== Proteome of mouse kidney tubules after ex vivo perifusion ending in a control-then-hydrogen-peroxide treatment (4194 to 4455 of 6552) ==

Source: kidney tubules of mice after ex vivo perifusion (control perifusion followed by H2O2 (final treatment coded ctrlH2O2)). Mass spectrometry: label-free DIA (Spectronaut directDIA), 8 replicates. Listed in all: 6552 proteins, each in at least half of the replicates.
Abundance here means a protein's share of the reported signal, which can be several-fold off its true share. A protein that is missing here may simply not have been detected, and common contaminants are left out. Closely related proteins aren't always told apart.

4194. Anxa13 (Annexin A13); 8.6 ppm
4195. Rufy2 (RUN and FYVE domain-containing protein 2); 8.6 ppm
4196. Trim33 (E3 ubiquitin-protein ligase TRIM33); 8.6 ppm
4197. Atp9b (Probable phospholipid-transporting ATPase IIB); 8.6 ppm
4198. Tmtc3 (Protein O-mannosyl-transferase TMTC3); 8.6 ppm
4199. Mgam (Maltase-glucoamylase); 8.6 ppm
4200. Stag2 (Cohesin subunit SA-2); 8.6 ppm
4201. Rgl1 (Ral guanine nucleotide dissociation stimulator-like 1); 8.6 ppm
4202. Dst (Dystonin); 8.6 ppm
4203. Nt5dc2 (5'-nucleotidase domain containing 2); 8.6 ppm
4204. Tatdn1 (Deoxyribonuclease TATDN1); 8.6 ppm
4205. Pnkp (Bifunctional polynucleotide phosphatase/kinase); 8.6 ppm
4206. Smcr8 (Guanine nucleotide exchange protein SMCR8); 8.6 ppm
4207. Ublcp1 (Ubiquitin-like domain-containing CTD phosphatase 1); 8.6 ppm
4208. Tapbp (Tapasin); 8.5 ppm
4209. Wbp11 (WW domain-binding protein 11); 8.5 ppm
4210. Rbks (Ribokinase); 8.5 ppm
4211. Kmt2d (Histone-lysine N-methyltransferase 2D); 8.5 ppm
4212. Ddx56 (Probable ATP-dependent RNA helicase DDX56); 8.5 ppm
4213. Abi1 (Abl interactor 1); 8.5 ppm
4214. Slc38a10 (Solute carrier family 38 member 10); 8.5 ppm
4215. Cfhr2 (Complement factor H-related 2); 8.5 ppm
4216. Dus2 (tRNA-dihydrouridine(20) synthase [NAD(P)+]-like); 8.5 ppm
4217. Sf3b5 (Splicing factor 3B subunit 5); 8.5 ppm
4218. Gorasp1 (Golgi reassembly-stacking protein 1); 8.5 ppm
4219. Sp3 (Transcription factor Sp3); 8.5 ppm
4220. Arih2 (E3 ubiquitin-protein ligase ARIH2); 8.5 ppm
4221. Atxn7l3b (Ataxin-7-like protein 3B); 8.5 ppm
4222. Rbbp5 (Retinoblastoma-binding protein 5); 8.4 ppm
4223. Tk2 (Thymidine kinase 2, mitochondrial); 8.4 ppm
4224. Wdr45 (WD repeat domain phosphoinositide-interacting protein 4); 8.4 ppm
4225. Sh3yl1 (SH3 domain-containing YSC84-like protein 1); 8.4 ppm
4226. Riok3 (Serine/threonine-protein kinase RIO3); 8.4 ppm
4227. P4ha2 (Prolyl 4-hydroxylase subunit alpha-2); 8.4 ppm
4228. Szrd1 (SUZ RNA-binding domain-containing); 8.4 ppm
4229. Ccar2 (Cell cycle and apoptosis regulator protein 2); 8.4 ppm
4230. Xdh (Xanthine dehydrogenase/oxidase); 8.4 ppm
4231. Trim2 (Tripartite motif-containing protein 2); 8.4 ppm
4232. Ddx41 (Probable ATP-dependent RNA helicase DDX41); 8.4 ppm
4233. Ptp4a1 (Protein tyrosine phosphatase type IVA 1); 8.4 ppm
4234. Gtf2b (Transcription initiation factor IIB); 8.4 ppm
4235. Plcg2 (1-phosphatidylinositol 4,5-bisphosphate phosphodiesterase gamma-2); 8.4 ppm
4236. Mapkap1 (Target of rapamycin complex 2 subunit MAPKAP1); 8.4 ppm
4237. Slc30a7 (Zinc transporter 7); 8.3 ppm
4238. Irgm2 (Immunity-related GTPase family M protein 2); 8.3 ppm
4239. Larp4b (La-related protein 4B); 8.3 ppm
4240. Fpgs (Folylpolyglutamate synthase, mitochondrial); 8.3 ppm
4241. Cox18 (Cytochrome c oxidase assembly protein COX18, mitochondrial); 8.3 ppm
4242. Trappc11 (Trafficking protein particle complex subunit 11); 8.3 ppm
4243. COA4 (Cytochrome c oxidase assembly factor 4 homolog, mitochondrial); 8.3 ppm
4244. Ciao2b (Cytosolic iron-sulfur assembly component 2B); 8.3 ppm
4245. Aldh1a7 (Aldehyde dehydrogenase, cytosolic 1); 8.3 ppm
4246. Anks1a (Ankyrin repeat and SAM domain-containing protein 1A); 8.3 ppm
4247. Celf1 (CUGBP Elav-like family member 1); 8.3 ppm
4248. Agrn (Agrin); 8.3 ppm
4249. Cox10 (Protoheme IX farnesyltransferase, mitochondrial); 8.3 ppm
4250. St6galnac2 (Alpha-N-acetylgalactosaminide alpha-2,6-sialyltransferase 2); 8.3 ppm
4251. Reep3 (Receptor expression-enhancing protein 3); 8.3 ppm
4252. Q91Z58 (Uncharacterized protein C6orf132 homolog); 8.3 ppm
4253. Frk (Tyrosine-protein kinase FRK); 8.3 ppm
4254. Tmem72 (Transmembrane protein 72); 8.3 ppm
4255. Wdr26 (WD repeat-containing protein 26); 8.3 ppm
4256. Brd4 (Bromodomain-containing protein 4); 8.3 ppm
4257. Tubb6 (Tubulin beta-6 chain); 8.2 ppm
4258. Srrm1 (Serine/arginine repetitive matrix protein 1); 8.2 ppm
4259. Rbx1 (E3 ubiquitin-protein ligase RBX1); 8.2 ppm
4260. Pip5k1c (Phosphatidylinositol 4-phosphate 5-kinase type-1 gamma); 8.2 ppm
4261. Pak1ip1 (p21-activated protein kinase-interacting protein 1); 8.2 ppm
4262. Atxn2 (Ataxin-2); 8.2 ppm
4263. Borcs5 (BLOC-1-related complex subunit 5); 8.2 ppm
4264. Ppm1k (Protein phosphatase Mn(2+)-dependent 1K); 8.2 ppm
4265. Itfg1 (T-cell immunomodulatory protein); 8.2 ppm
4266. Dsg3 (Desmoglein-3); 8.2 ppm
4267. Lmcd1 (LIM and cysteine-rich domains protein 1); 8.2 ppm
4268. Vps51 (Vacuolar protein sorting-associated protein 51 homolog); 8.2 ppm
4269. Lemd2 (LEM domain-containing protein 2); 8.2 ppm
4270. Reg1 (Lithostathine-1); 8.2 ppm
4271. Higd1a (HIG1 domain family member 1A, mitochondrial); 8.2 ppm
4272. Spty2d1 (Protein SPT2 homolog); 8.2 ppm
4273. Spryd7 (SPRY domain-containing protein 7); 8.2 ppm
4274. Dhrs13 (Dehydrogenase/reductase SDR family member 13); 8.2 ppm
4275. Lsm14a (Protein LSM14 homolog A); 8.2 ppm
4276. Cdc42bpa (Serine/threonine-protein kinase MRCK alpha); 8.2 ppm
4277. Pptc7 (Protein phosphatase PTC7 homolog); 8.1 ppm
4278. Rnf123 (E3 ubiquitin-protein ligase RNF123); 8.1 ppm
4279. Tmem231 (Transmembrane protein 231); 8.1 ppm
4280. Mon1b (Vacuolar fusion protein MON1 homolog B); 8.1 ppm
4281. Cetn3 (Centrin-3); 8.1 ppm
4282. Cbx1 (Chromobox protein homolog 1); 8.1 ppm
4283. Ccdc43 (Coiled-coil domain-containing protein 43); 8.1 ppm
4284. Acsl4 (Long-chain-fatty-acid--CoA ligase 4); 8.1 ppm
4285. Zhx3 (Zinc fingers and homeoboxes protein 3); 8.1 ppm
4286. S100a4 (Protein S100-A4); 8.1 ppm
4287. Ranbp3 (Ran-binding protein 3); 8.1 ppm
4288. Abl2 (Tyrosine-protein kinase ABL2); 8.1 ppm
4289. Mras (Ras-related protein M-Ras); 8.1 ppm
4290. Ptprm (Receptor-type tyrosine-protein phosphatase mu); 8.1 ppm
4291. Trim47 (E3 ubiquitin-protein ligase TRIM47); 8.1 ppm
4292. Rbm6 (RNA binding motif protein 6); 8.1 ppm
4293. Osbpl5 (Oxysterol-binding protein-related protein 5); 8.1 ppm
4294. Prr15 (Proline-rich protein 15); 8.1 ppm
4295. Herc4 (Probable E3 ubiquitin-protein ligase HERC4); 8.1 ppm
4296. Rigi (Antiviral innate immune response receptor RIG-I); 8.1 ppm
4297. Skic3 (Superkiller complex protein 3); 8.1 ppm
4298. Selenof (Selenoprotein F); 8 ppm
4299. Slc4a2 (Anion exchange protein 2); 8 ppm
4300. Zfhx4 (Zinc finger homeobox protein 4); 8 ppm
4301. Gid8 (Glucose-induced degradation protein 8 homolog); 8 ppm
4302. Tspan9 (Tetraspanin-9); 8 ppm
4303. Tbl2 (Transducin beta-like protein 2); 8 ppm
4304. Phyhipl (Phytanoyl-CoA hydroxylase-interacting protein-like); 8 ppm
4305. Rnf40 (E3 ubiquitin-protein ligase BRE1B); 8 ppm
4306. Uprt (Uracil phosphoribosyltransferase homolog); 8 ppm
4307. Nherf4 (Na(+)/H(+) exchange regulatory cofactor NHE-RF4); 8 ppm
4308. Tmsb15b2 (Thymosin beta); 8 ppm
4309. Ncbp3 (Nuclear cap-binding protein subunit 3); 8 ppm
4310. Nup88 (Nuclear pore complex protein Nup88); 8 ppm
4311. Ints3 (Integrator complex subunit 3); 8 ppm
4312. Strn (Striatin); 8 ppm
4313. Slc15a2 (Solute carrier family 15 member 2); 8 ppm
4314. Cwf19l1 (CWF19-like protein 1); 8 ppm
4315. Tuba1c (Tubulin alpha-1C chain); 8 ppm
4316. Adcy6 (Adenylate cyclase type 6); 8 ppm
4317. Timm17a (Mitochondrial import inner membrane translocase subunit Tim17-A); 7.9 ppm
4318. Slc17a5 (Sialin); 7.9 ppm
4319. Sdsl (Serine dehydratase-like); 7.9 ppm
4320. Prp4k (Serine/threonine-protein kinase PRP4 homolog); 7.9 ppm
4321. Myo1b (Unconventional myosin-Ib); 7.9 ppm
4322. Pdia5 (Protein disulfide-isomerase A5); 7.9 ppm
4323. Zc3h12c (Probable ribonuclease ZC3H12C); 7.9 ppm
4324. Pax8 (Paired box protein Pax-8); 7.9 ppm
4325. Fhip1b (FHF complex subunit HOOK-interacting protein 1B); 7.9 ppm
4326. Spp2 (Secreted phosphoprotein 24); 7.9 ppm
4327. Nmral1 (NmrA-like family domain-containing protein 1); 7.9 ppm
4328. Snrpb2 (U2 small nuclear ribonucleoprotein B''); 7.9 ppm
4329. Lancl2 (LanC-like protein 2); 7.9 ppm
4330. Tacc2 (Transforming acidic coiled-coil-containing protein 2); 7.9 ppm
4331. Bpgm (Bisphosphoglycerate mutase); 7.9 ppm
4332. Dip2c (Disco interacting protein 2 homolog C); 7.8 ppm
4333. Acot7 (Cytosolic acyl coenzyme A thioester hydrolase); 7.8 ppm
4334. Rbm4 (RNA-binding protein 4); 7.8 ppm
4335. Ncoa7 (Nuclear receptor coactivator 7); 7.8 ppm
4336. Colgalt1 (Procollagen galactosyltransferase 1); 7.8 ppm
4337. Rbm28 (RNA-binding protein 28); 7.8 ppm
4338. Lsm4 (U6 snRNA-associated Sm-like protein LSm4); 7.8 ppm
4339. Q80WR5 (UPF0688 protein C1orf174 homolog); 7.8 ppm
4340. Arhgap32 (Rho GTPase-activating protein 32); 7.8 ppm
4341. Bmp2k (BMP-2-inducible protein kinase); 7.8 ppm
4342. Otud4 (OTU domain-containing protein 4); 7.8 ppm
4343. Gne (Bifunctional UDP-N-acetylglucosamine 2-epimerase/N-acetylmannosamine kinase); 7.8 ppm
4344. Gmppb (Mannose-1-phosphate guanylyltransferase catalytic subunit beta); 7.8 ppm
4345. Nup37 (Nucleoporin Nup37); 7.8 ppm
4346. Ylpm1 (YLP motif-containing protein 1); 7.8 ppm
4347. Slc30a1 (Proton-coupled zinc antiporter SLC30A1); 7.8 ppm
4348. Rela (Transcription factor p65); 7.8 ppm
4349. Plod2 (Procollagen-lysine,2-oxoglutarate 5-dioxygenase 2); 7.8 ppm
4350. Ghdc (GH3 domain-containing protein); 7.8 ppm
4351. Chlsn (Cholesin); 7.8 ppm
4352. Tvp23b (Golgi apparatus membrane protein TVP23 homolog B); 7.8 ppm
4353. Ppp2r2d (Serine/threonine-protein phosphatase 2A 55 kDa regulatory subunit B delta isoform); 7.8 ppm
4354. Igkc (Immunoglobulin kappa constant); 7.7 ppm
4355. Bcar1 (Breast cancer anti-estrogen resistance protein 1); 7.7 ppm
4356. Gas6 (Growth arrest-specific protein 6); 7.7 ppm
4357. Msmo1 (Methylsterol monooxygenase 1); 7.7 ppm
4358. Parn (Poly(A)-specific ribonuclease PARN); 7.7 ppm
4359. Isg15 (Ubiquitin-like protein ISG15); 7.7 ppm
4360. Dlg3 (Disks large homolog 3); 7.7 ppm
4361. Bltp2 (Bridge-like lipid transfer protein family member 2); 7.7 ppm
4362. Clasp1 (CLIP-associating protein 1); 7.7 ppm
4363. Engase (Cytosolic endo-beta-N-acetylglucosaminidase); 7.7 ppm
4364. Zranb2 (Zinc finger Ran-binding domain-containing protein 2); 7.7 ppm
4365. Sod3 (Extracellular superoxide dismutase [Cu-Zn]); 7.7 ppm
4366. Epm2aip1 (EPM2A-interacting protein 1); 7.7 ppm
4367. Cfh (Complement factor H); 7.7 ppm
4368. Lmf2 (Lipase maturation factor 2); 7.7 ppm
4369. Ncor1 (Nuclear receptor corepressor 1); 7.7 ppm
4370. Tjp3 (Tight junction protein ZO-3); 7.7 ppm
4371. Wdr5 (WD repeat-containing protein 5); 7.7 ppm
4372. Thoc6 (THO complex subunit 6 homolog); 7.7 ppm
4373. Polr2e (DNA-directed RNA polymerases I, II, and III subunit RPABC1); 7.7 ppm
4374. Cox19 (Cytochrome c oxidase assembly protein COX19); 7.7 ppm
4375. Thumpd1 (THUMP domain-containing protein 1); 7.7 ppm
4376. Syde1 (Rho GTPase-activating protein SYDE1); 7.6 ppm
4377. Stx18 (Syntaxin-18); 7.6 ppm
4378. Fscn1 (Fascin); 7.6 ppm
4379. Mto1 (5-taurinomethyluridine-[tRNA] synthase subunit MTO1, mitochondrial); 7.6 ppm
4380. Slc5a3 (Sodium/myo-inositol cotransporter); 7.6 ppm
4381. Sbf1 (Myotubularin-related protein 5); 7.6 ppm
4382. Vipas39 (Spermatogenesis-defective protein 39 homolog); 7.6 ppm
4383. Dcps (m7GpppX diphosphatase); 7.6 ppm
4384. Zc3h11a (Zinc finger CCCH domain-containing protein 11A); 7.6 ppm
4385. Trappc14 (Trafficking protein particle complex subunit 14); 7.6 ppm
4386. Hs2st1 (Heparan sulfate 2-O-sulfotransferase 1); 7.6 ppm
4387. Ankrd28 (Serine/threonine-protein phosphatase 6 regulatory ankyrin repeat subunit A); 7.6 ppm
4388. Cep170b (Centrosomal protein of 170 kDa protein B); 7.6 ppm
4389. Pnpla7 (Patatin-like phospholipase domain-containing protein 7); 7.6 ppm
4390. Rrs1 (Ribosome biogenesis regulatory protein homolog); 7.6 ppm
4391. Pik3r1 (Phosphatidylinositol 3-kinase regulatory subunit alpha); 7.6 ppm
4392. Zfand3 (AN1-type zinc finger protein 3); 7.5 ppm
4393. Dnajc5 (DnaJ homolog subfamily C member 5); 7.5 ppm
4394. Ptpn21 (Tyrosine-protein phosphatase non-receptor type 21); 7.5 ppm
4395. Wipf2 (WAS/WASL-interacting protein family member 2); 7.5 ppm
4396. Ube2e2 (Ubiquitin-conjugating enzyme E2 E2); 7.5 ppm
4397. Urod (Uroporphyrinogen decarboxylase); 7.5 ppm
4398. Tp53bp2 (Apoptosis-stimulating of p53 protein 2); 7.5 ppm
4399. Creb1 (Cyclic AMP-responsive element-binding protein 1); 7.5 ppm
4400. Alkbh5 (RNA demethylase ALKBH5); 7.5 ppm
4401. Slc25a28 (Mitoferrin-2); 7.5 ppm
4402. Wdr72 (WD repeat-containing protein 72); 7.5 ppm
4403. Rpl7l1 (Large ribosomal subunit protein uL30-like 1); 7.5 ppm
4404. Ptk7 (Inactive tyrosine-protein kinase 7); 7.5 ppm
4405. Tsc2 (Tuberin); 7.5 ppm
4406. Ptk2b (Protein-tyrosine kinase 2-beta); 7.5 ppm
4407. Slc49a4 (Solute carrier family 49 member 4); 7.5 ppm
4408. Golga1 (Golgin subfamily A member 1); 7.5 ppm
4409. Msto1 (Protein misato homolog 1); 7.5 ppm
4410. Pank2 (Pantothenate kinase 2, mitochondrial); 7.5 ppm
4411. Pelp1 (Proline-, glutamic acid- and leucine-rich protein 1); 7.5 ppm
4412. Exog (Nuclease EXOG, mitochondrial); 7.5 ppm
4413. Arl15 (ADP-ribosylation factor-like protein 15); 7.5 ppm
4414. Pak4 (Serine/threonine-protein kinase PAK 4); 7.5 ppm
4415. Usp47 (Ubiquitin carboxyl-terminal hydrolase 47); 7.5 ppm
4416. Ngrn (Neugrin); 7.5 ppm
4417. Ptrh2 (Peptidyl-tRNA hydrolase 2, mitochondrial); 7.5 ppm
4418. Fcgr2 (Low affinity immunoglobulin gamma Fc region receptor II); 7.5 ppm
4419. Cd38 (ADP-ribosyl cyclase/cyclic ADP-ribose hydrolase 1); 7.5 ppm
4420. Nfib (Nuclear factor 1 B-type); 7.4 ppm
4421. Met (Hepatocyte growth factor receptor); 7.4 ppm
4422. Plvap (Plasmalemma vesicle-associated protein); 7.4 ppm
4423. Tmem102 (Transmembrane protein 102); 7.4 ppm
4424. Poglut3 (Protein O-glucosyltransferase 3); 7.4 ppm
4425. Akt2 (RAC-beta serine/threonine-protein kinase); 7.4 ppm
4426. Enpp5 (Ectonucleotide pyrophosphatase/phosphodiesterase family member 5); 7.4 ppm
4427. Pgs1 (CDP-diacylglycerol--glycerol-3-phosphate 3-phosphatidyltransferase, mitochondrial); 7.4 ppm
4428. Mfap3l (Microfibrillar-associated protein 3-like); 7.4 ppm
4429. Abi2 (Abl interactor 2); 7.4 ppm
4430. Insrr (Insulin receptor-related protein); 7.4 ppm
4431. Bop1 (Ribosome biogenesis protein BOP1); 7.4 ppm
4432. Coq2 (4-hydroxybenzoate polyprenyltransferase, mitochondrial); 7.4 ppm
4433. Camk2g (Calcium/calmodulin-dependent protein kinase type II subunit gamma); 7.4 ppm
4434. Nme7 (Nucleoside diphosphate kinase homolog 7); 7.4 ppm
4435. Smug1 (Single-strand selective monofunctional uracil DNA glycosylase); 7.3 ppm
4436. Xpot (Exportin-T); 7.3 ppm
4437. Slc29a3 (Equilibrative nucleoside transporter 3); 7.3 ppm
4438. Sh2d4a (SH2 domain-containing protein 4A); 7.3 ppm
4439. Hdac3 (Histone deacetylase 3); 7.3 ppm
4440. Rps6kb2 (Ribosomal protein S6 kinase beta-2); 7.3 ppm
4441. Wdr77 (Methylosome protein WDR77); 7.3 ppm
4442. Git2 (ARF GTPase-activating protein GIT2); 7.3 ppm
4443. Map7d1 (MAP7 domain-containing protein 1); 7.3 ppm
4444. Cep131 (Centrosomal protein of 131 kDa); 7.3 ppm
4445. Pgghg (Protein-glucosylgalactosylhydroxylysine glucosidase); 7.3 ppm
4446. Dock5 (Dedicator of cytokinesis protein 5); 7.3 ppm
4447. Kiaa0319l (Dyslexia-associated protein KIAA0319-like protein); 7.3 ppm
4448. Mrpl42 (Large ribosomal subunit protein mL42); 7.3 ppm
4449. Cbx5 (Chromobox protein homolog 5); 7.3 ppm
4450. Nup107 (Nuclear pore complex protein Nup107); 7.3 ppm
4451. Cenpa (Histone H3-like centromeric protein A); 7.3 ppm
4452. Cd151 (CD151 antigen); 7.3 ppm
4453. Rab3il1 (Guanine nucleotide exchange factor for Rab-3A); 7.3 ppm
4454. Stxbp4 (Syntaxin-binding protein 4); 7.2 ppm
4455. Fam91a1 (Protein FAM91A1); 7.2 ppm